Metalloproteinase inhibitor 2 (TIMP2), Sus scrofa

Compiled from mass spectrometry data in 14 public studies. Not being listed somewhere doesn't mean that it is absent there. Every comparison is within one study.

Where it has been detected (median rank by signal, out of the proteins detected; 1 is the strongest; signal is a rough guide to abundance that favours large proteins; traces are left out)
* pituitary gland  #660 of 6400 (1 study)
* cerebrospinal fluid  #230 of 740 (1 study)
* blood plasma  #440 of 1000 (1 study)
* endometrium  #1200 of 5100 (1 study)
* sperm  #870 of 1700 (1 study)
* sperm  #840 of 1500 (2 studies, 780 to 900)
* granulosa cells  #1500 of 3100 (1 study)
* anterior pituitary cells  #3400 of 6400 (1 study)
* pancreatic ductal organoids  #4800 of 8300 (1 study)

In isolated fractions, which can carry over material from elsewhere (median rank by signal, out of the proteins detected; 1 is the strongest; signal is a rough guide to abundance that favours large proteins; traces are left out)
* seminal plasma, extracellular vesicles  #170 of 1200 (1 study)

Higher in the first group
* 360 days vs 60 days of age — backfat of Ningxiang barrow pigs — 1.4× (n=3)
* abdominal sepsis with early APRV vs sham laparotomy — blood plasma of female Yorkshire pigs depleted of abundant proteins, 36 h into the experiment — 1.8× (n=4)
* Duchenne muscular dystrophy model (DMD exon 52 deletion) vs wild type — skeletal muscle (tibialis cranialis) of 3.5-month-old pigs — 3× (n=3)